**SPP2 (Secreted phosphoprotein 24) in Equus caballus [F7DIX7]**

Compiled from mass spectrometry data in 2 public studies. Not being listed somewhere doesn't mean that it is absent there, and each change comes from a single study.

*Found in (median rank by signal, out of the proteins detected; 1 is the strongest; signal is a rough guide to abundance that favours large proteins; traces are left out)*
* articular cartilage — rank 280 of 3000 (1 study)
* deep digital flexor tendon — rank 840 of 3900 (1 study)
* superficial digital flexor tendon — rank 1000 of 4600 (1 study)
* common digital extensor tendon — rank 2000 of 3800 (1 study)

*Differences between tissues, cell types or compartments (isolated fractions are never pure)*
* Equus caballus | deep digital flexor tendon vs common digital extensor tendon | 3.2× higher (n=19)
* Equus caballus | superficial digital flexor tendon vs common digital extensor tendon | 2.5× higher (n=19)